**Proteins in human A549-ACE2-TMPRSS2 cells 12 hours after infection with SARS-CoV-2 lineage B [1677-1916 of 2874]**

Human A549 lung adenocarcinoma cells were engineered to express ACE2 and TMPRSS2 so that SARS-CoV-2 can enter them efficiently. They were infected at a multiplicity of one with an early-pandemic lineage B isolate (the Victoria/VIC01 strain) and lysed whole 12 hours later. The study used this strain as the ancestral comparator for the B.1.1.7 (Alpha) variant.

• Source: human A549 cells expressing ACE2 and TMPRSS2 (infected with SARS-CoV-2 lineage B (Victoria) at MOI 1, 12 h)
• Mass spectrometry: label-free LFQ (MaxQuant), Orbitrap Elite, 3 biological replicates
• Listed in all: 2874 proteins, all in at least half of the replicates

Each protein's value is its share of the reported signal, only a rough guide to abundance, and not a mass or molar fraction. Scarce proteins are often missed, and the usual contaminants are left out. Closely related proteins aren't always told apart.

• GMFB, Glia maturation factor beta  40 ppm
• P4HA2, Prolyl 4-hydroxylase subunit alpha-2  40 ppm
• WDR82, WD repeat-containing protein 82  40 ppm
• PPP1R7, Protein phosphatase 1 regulatory subunit 7  40 ppm
• GLB1, Beta-galactosidase  40 ppm
• MTHFD1L, Monofunctional C1-tetrahydrofolate synthase, mitochondrial  40 ppm
• MOGS, Mannosyl-oligosaccharide glucosidase  40 ppm
• NDUFS4, NADH dehydrogenase [ubiquinone] iron-sulfur protein 4, mitochondrial  39 ppm
• ARPP19, cAMP-regulated phosphoprotein 19  39 ppm
• KDM3B, Lysine-specific demethylase 3B  39 ppm
• COMT, Catechol O-methyltransferase  39 ppm
• SCARB1, Scavenger receptor class B member 1  39 ppm
• PCK2, Phosphoenolpyruvate carboxykinase [GTP], mitochondrial  39 ppm
• YLPM1, YLP motif-containing protein 1  39 ppm
• ATG3, Ubiquitin-like-conjugating enzyme ATG3  39 ppm
• EXOSC2, Exosome complex component RRP4  39 ppm
• UTP15, U3 small nucleolar RNA-associated protein 15 homolog  39 ppm
• UBE2Z, Ubiquitin-conjugating enzyme E2 Z  39 ppm
• PRXL2A, Peroxiredoxin-like 2A  39 ppm
• LAS1L, Ribosomal biogenesis protein LAS1L  39 ppm
• AASDHPPT, L-aminoadipate-semialdehyde dehydrogenase-phosphopantetheinyl transferase  39 ppm
• MRPL17, Large ribosomal subunit protein bL17m  39 ppm
• EIF2B5, Translation initiation factor eIF2B subunit epsilon  39 ppm
• VPS4B, Vacuolar protein sorting-associated protein 4B  39 ppm
• BCAR1, Breast cancer anti-estrogen resistance protein 1  39 ppm
• HNRNPLL, Heterogeneous nuclear ribonucleoprotein L-like  39 ppm
• LYPLA1, Acyl-protein thioesterase 1  39 ppm
• ALDH16A1, Aldehyde dehydrogenase family 16 member A1  39 ppm
• RAB21, Ras-related protein Rab-21  38 ppm
• DDB2, DNA damage-binding protein 2  38 ppm
• PPP2R5D, Serine/threonine-protein phosphatase 2A 56 kDa regulatory subunit delta isoform  38 ppm
• UBAP2, Ubiquitin-associated protein 2  38 ppm
• ARFIP1, Arfaptin-1  38 ppm
• MRPL21, Large ribosomal subunit protein bL21m  38 ppm
• CMPK1, UMP-CMP kinase  38 ppm
• CSNK1A1/CSNK1A1L, Casein kinase I isoform alpha  38 ppm
• MRPL19, Large ribosomal subunit protein bL19m  38 ppm
• CPPED1, Serine/threonine-protein phosphatase CPPED1  38 ppm
• TOMM34, Mitochondrial import receptor subunit TOM34  38 ppm
• GSK3A, Glycogen synthase kinase-3 alpha  38 ppm
• ISOC1, Isochorismatase domain-containing protein 1  38 ppm
• FADS1, Acyl-CoA (8-3)-desaturase  38 ppm
• CLIC4, Chloride intracellular channel protein 4  38 ppm
• MAGED2, Melanoma-associated antigen D2  38 ppm
• SERPINB9, Serpin B9  38 ppm
• ITGA6, Integrin alpha-6  38 ppm
• ACADM, Medium-chain specific acyl-CoA dehydrogenase, mitochondrial  38 ppm
• MRPL13, Large ribosomal subunit protein uL13m  37 ppm
• DHX29, ATP-dependent RNA helicase DHX29  37 ppm
• MRPL44, Large ribosomal subunit protein mL44  37 ppm
• SACM1L, Phosphatidylinositol-3-phosphatase SAC1  37 ppm
• EXOC7, Exocyst complex component 7  37 ppm
• SEH1L, Nucleoporin SEH1  37 ppm
• NOP16, Nucleolar protein 16  37 ppm
• CD81, CD81 antigen  37 ppm
• NRP1, Neuropilin-1  37 ppm
• WASHC5, WASH complex subunit 5  37 ppm
• EXOSC3, Exosome complex component RRP40  37 ppm
• ERH, Enhancer of rudimentary homolog  37 ppm
• ATP6V1E1, V-type proton ATPase subunit E 1  37 ppm
• SNX3, Sorting nexin-3  37 ppm
• SCARB2, Lysosome membrane protein 2  37 ppm
• ZC3H15, Zinc finger CCCH domain-containing protein 15  37 ppm
• TOLLIP, Toll-interacting protein  37 ppm
• EIF2B1, Translation initiation factor eIF2B subunit alpha  37 ppm
• GBA1, Lysosomal acid glucosylceramidase  36 ppm
• P4HA1, Prolyl 4-hydroxylase subunit alpha-1  36 ppm
• PAWR, PRKC apoptosis WT1 regulator protein  36 ppm
• PGRMC2, Membrane-associated progesterone receptor component 2  36 ppm
• SEC63, Translocation protein SEC63 homolog  36 ppm
• SCAMP2, Secretory carrier-associated membrane protein 2  36 ppm
• FAM98B, Protein FAM98B  36 ppm
• HSPA14, Heat shock 70 kDa protein 14  36 ppm
• B4GALT1, Beta-1,4-galactosyltransferase 1  36 ppm
• TOR1AIP2, Torsin-1A-interacting protein 2  36 ppm
• AUP1, Lipid droplet-regulating VLDL assembly factor AUP1  36 ppm
• ATP5PD, ATP synthase peripheral stalk subunit d, mitochondrial  36 ppm
• PAPOLA, Poly(A) polymerase alpha  36 ppm
• FKBP5, Peptidyl-prolyl cis-trans isomerase FKBP5  36 ppm
• REXO2, Oligoribonuclease, mitochondrial  36 ppm
• HLA-A, HLA class I histocompatibility antigen, A alpha chain  36 ppm
• BCAT2, Branched-chain-amino-acid aminotransferase, mitochondrial  36 ppm
• YTHDF2, YTH domain-containing family protein 2  36 ppm
• MVK, Mevalonate kinase  35 ppm
• RAB3GAP2, Rab3 GTPase-activating protein non-catalytic subunit  35 ppm
• NUCB1, Nucleobindin-1  35 ppm
• PGM3, Phosphoacetylglucosamine mutase  35 ppm
• HECTD1, E3 ubiquitin-protein ligase HECTD1  35 ppm
• HOOK3, Protein Hook homolog 3  35 ppm
• BMS1, Ribosome biogenesis protein BMS1 homolog  35 ppm
• OCIAD2, OCIA domain-containing protein 2  35 ppm
• GNA11, Guanine nucleotide-binding protein subunit alpha-11  35 ppm
• DDX54, ATP-dependent RNA helicase DDX54  35 ppm
• CELF1, CUGBP Elav-like family member 1  35 ppm
• RAB34, Ras-related protein Rab-34  35 ppm
• PRSS23, Serine protease 23  35 ppm
• NDUFB4, NADH dehydrogenase [ubiquinone] 1 beta subcomplex subunit 4  35 ppm
• GAPVD1, GTPase-activating protein and VPS9 domain-containing protein 1  35 ppm
• FASTKD2, FAST kinase domain-containing protein 2, mitochondrial  34 ppm
• PIN4, Peptidyl-prolyl cis-trans isomerase NIMA-interacting 4  34 ppm
• CSTF2, Cleavage stimulation factor subunit 2  34 ppm
• EXOSC4, Exosome complex component RRP41  34 ppm
• STX4, Syntaxin-4  34 ppm
• PARVA, Alpha-parvin  34 ppm
• TACO1, Translational activator of cytochrome c oxidase 1  34 ppm
• PTCD3, Small ribosomal subunit protein mS39  34 ppm
• DYNLRB1/DYNLRB2, Dynein light chain roadblock-type 1  34 ppm
• FHOD1, FH1/FH2 domain-containing protein 1  34 ppm
• POLR1A, DNA-directed RNA polymerase I subunit RPA1  34 ppm
• ABR, Active breakpoint cluster region-related protein  34 ppm
• EXOC4, Exocyst complex component 4  34 ppm
• IAH1, Isoamyl acetate-hydrolyzing esterase 1 homolog  34 ppm
• PSMD9, 26S proteasome non-ATPase regulatory subunit 9  34 ppm
• PCID2, PCI domain-containing protein 2  34 ppm
• RAP1GDS1, Rap1 GTPase-GDP dissociation stimulator 1  34 ppm
• GMPPB, Mannose-1-phosphate guanylyltransferase catalytic subunit beta  34 ppm
• CLPTM1L, Lipid scramblase CLPTM1L  34 ppm
• DDX41, Probable ATP-dependent RNA helicase DDX41  33 ppm
• PALLD, Palladin  33 ppm
• HINT2, Adenosine 5'-monophosphoramidase HINT2  33 ppm
• SGTA, Small glutamine-rich tetratricopeptide repeat-containing protein alpha  33 ppm
• ABCC2, ATP-binding cassette sub-family C member 2  33 ppm
• AACS, Acetoacetyl-CoA synthetase  33 ppm
• FECH, Ferrochelatase, mitochondrial  33 ppm
• MPDU1, Mannose-P-dolichol utilization defect 1 protein  33 ppm
• TMSB4X, Thymosin beta-4  33 ppm
• BAX, Apoptosis regulator BAX  33 ppm
• WDR11, WD repeat-containing protein 11  33 ppm
• IMP3, U3 small nucleolar ribonucleoprotein protein IMP3  33 ppm
• TMEM70, Transmembrane protein 70, mitochondrial  33 ppm
• GCSH, Glycine cleavage system H protein, mitochondrial  33 ppm
• AAGAB, Alpha- and gamma-adaptin-binding protein p34  33 ppm
• NRAS, GTPase NRas  33 ppm
• CDC42BPB, Serine/threonine-protein kinase MRCK beta  33 ppm
• TIGAR, Fructose-2,6-bisphosphatase TIGAR  32 ppm
• EMC3, ER membrane protein complex subunit 3  32 ppm
• OGFR, Opioid growth factor receptor  32 ppm
• POLR2E, DNA-directed RNA polymerases I, II, and III subunit RPABC1  32 ppm
• NNT, NAD(P) transhydrogenase, mitochondrial  32 ppm
• VAPB, Vesicle-associated membrane protein-associated protein B/C  32 ppm
• PPP3CA/PPP3CB, Protein phosphatase 3 catalytic subunit alpha  32 ppm
• TXLNA, Alpha-taxilin  32 ppm
• CLINT1, Clathrin interactor 1  32 ppm
• PMPCB, Mitochondrial-processing peptidase subunit beta  32 ppm
• PTPN12, Tyrosine-protein phosphatase non-receptor type 12  32 ppm
• CLU, Clusterin  32 ppm
• RIOX2, Ribosomal oxygenase 2  32 ppm
• PLRG1, Pleiotropic regulator 1  32 ppm
• CKMT1A, Creatine kinase U-type, mitochondrial  31 ppm
• UBQLN2, Ubiquilin-2  31 ppm
• CRKL, Crk-like protein  31 ppm
• WASHC2C/WASHC2A, WASH complex subunit 2C  31 ppm
• NUP43, Nucleoporin Nup43  31 ppm
• SMAP, Small acidic protein  31 ppm
• MRPS16, Small ribosomal subunit protein bS16m  31 ppm
• GTF3C4, General transcription factor 3C polypeptide 4  31 ppm
• GRPEL1, GrpE protein homolog 1, mitochondrial  31 ppm
• COPG2, Coatomer subunit gamma-2  31 ppm
• PRNP, Major prion protein  31 ppm
• SBDS, Ribosome maturation protein SBDS  31 ppm
• UBE2T, Ubiquitin-conjugating enzyme E2 T  31 ppm
• WDR3, WD repeat-containing protein 3  31 ppm
• ATP6V1G1/ATP6V1G2, V-type proton ATPase subunit G 1  31 ppm
• COX5B, Cytochrome c oxidase subunit 5B, mitochondrial  31 ppm
• ZC3H14, Zinc finger CCCH domain-containing protein 14  30 ppm
• DIMT1, Dimethyladenosine transferase  30 ppm
• PNO1, RNA-binding protein PNO1  30 ppm
• BROX, BRO1 domain-containing protein BROX  30 ppm
• GTF3C1, General transcription factor 3C polypeptide 1  30 ppm
• ACTR1B, Beta-centractin  30 ppm
• CRIP2, Cysteine-rich protein 2  30 ppm
• NOP14, Nucleolar protein 14  30 ppm
• PSMG3, Proteasome assembly chaperone 3  30 ppm
• TPM1, Tropomyosin alpha-1 chain  30 ppm
• SGPL1, Sphingosine-1-phosphate lyase 1  30 ppm
• SH3GL1, Endophilin-A2  30 ppm
• CLPP, ATP-dependent Clp protease proteolytic subunit, mitochondrial  30 ppm
• PAPSS1, Bifunctional 3'-phosphoadenosine 5'-phosphosulfate synthase 1  30 ppm
• SCD, Stearoyl-CoA desaturase  30 ppm
• GSTZ1, Maleylacetoacetate isomerase  30 ppm
• MRRF, Ribosome-recycling factor, mitochondrial  30 ppm
• POLE3, DNA polymerase epsilon subunit 3  30 ppm
• TRIM47, E3 ubiquitin-protein ligase TRIM47  30 ppm
• CUL4A, Cullin-4A  30 ppm
• PYM1, Partner of Y14 and mago  30 ppm
• KIFC3, Kinesin-like protein KIFC3  30 ppm
• IGF2R, Cation-independent mannose-6-phosphate receptor  30 ppm
• PRKAG1, 5'-AMP-activated protein kinase subunit gamma-1  30 ppm
• RPL32, Large ribosomal subunit protein eL32  30 ppm
• CISD1, CDGSH iron-sulfur domain-containing protein 1  30 ppm
• LAMP1, Lysosome-associated membrane glycoprotein 1  30 ppm
• SEPTIN8, Septin-8  30 ppm
• COPS7A, COP9 signalosome complex subunit 7a  30 ppm
• VTA1, Vacuolar protein sorting-associated protein VTA1 homolog  30 ppm
• SLC27A2, Long-chain fatty acid transport protein 2  30 ppm
• PROCR, Endothelial protein C receptor  30 ppm
• DHX37, Probable ATP-dependent RNA helicase DHX37  30 ppm
• HSPA2, Heat shock-related 70 kDa protein 2  30 ppm
• RBM17, Splicing factor 45  29 ppm
• METAP1, Methionine aminopeptidase 1  29 ppm
• LAMTOR3, Ragulator complex protein LAMTOR3  29 ppm
• NT5C, 5'(3')-deoxyribonucleotidase, cytosolic type  29 ppm
• GOLT1B, Vesicle transport protein GOT1B  29 ppm
• STRN3, Striatin-3  29 ppm
• PIP4K2C, Phosphatidylinositol 5-phosphate 4-kinase type-2 gamma  29 ppm
• PPP1CC, Serine/threonine-protein phosphatase PP1-gamma catalytic subunit  29 ppm
• WDR18, WD repeat-containing protein 18  29 ppm
• LIG1, DNA ligase 1  29 ppm
• EXOSC9, Exosome complex component RRP45  29 ppm
• DNPH1, 5-hydroxymethyl-dUMP N-hydrolase  29 ppm
• RAB5A, Ras-related protein Rab-5A  29 ppm
• NUP107, Nuclear pore complex protein Nup107  29 ppm
• LIMS1, LIM and senescent cell antigen-like-containing domain protein 1  29 ppm
• CHMP5, Charged multivesicular body protein 5  29 ppm
• AIFM2, Ferroptosis suppressor protein 1  29 ppm
• EIF2B4, Translation initiation factor eIF2B subunit delta  29 ppm
• GIGYF2, GRB10-interacting GYF protein 2  29 ppm
• SH3GLB2, Endophilin-B2  29 ppm
• SFXN3, Sideroflexin-3  29 ppm
• DDX52, Probable ATP-dependent RNA helicase DDX52  29 ppm
• LYAR, Cell growth-regulating nucleolar protein  29 ppm
• USP15, Ubiquitin carboxyl-terminal hydrolase 15  29 ppm
• NIPSNAP3A, Protein NipSnap homolog 3A  29 ppm
• ADISSP, Adipose-secreted signaling protein  29 ppm
• LUC7L3, Luc7-like protein 3  28 ppm
• NEDD4, E3 ubiquitin-protein ligase NEDD4  28 ppm
• PALS2, Protein PALS2  28 ppm
• LYPLA2, Acyl-protein thioesterase 2  28 ppm
• RSU1, Ras suppressor protein 1  28 ppm
• ARF5, ADP-ribosylation factor 5  28 ppm
• CD2AP, CD2-associated protein  28 ppm
• TRMT6, tRNA (adenine(58)-N(1))-methyltransferase non-catalytic subunit TRM6  28 ppm
• PRORP, Mitochondrial ribonuclease P catalytic subunit  28 ppm
• GNA13, Guanine nucleotide-binding protein subunit alpha-13  28 ppm
• PICALM, Phosphatidylinositol-binding clathrin assembly protein  28 ppm
• NDUFA12, NADH dehydrogenase [ubiquinone] 1 alpha subcomplex subunit 12  28 ppm
• IFT25, Intraflagellar transport protein 25 homolog  28 ppm
• CLPB, Mitochondrial disaggregase  28 ppm
• ALDH3B1, Aldehyde dehydrogenase family 3 member B1  28 ppm
• CDC73, Parafibromin  28 ppm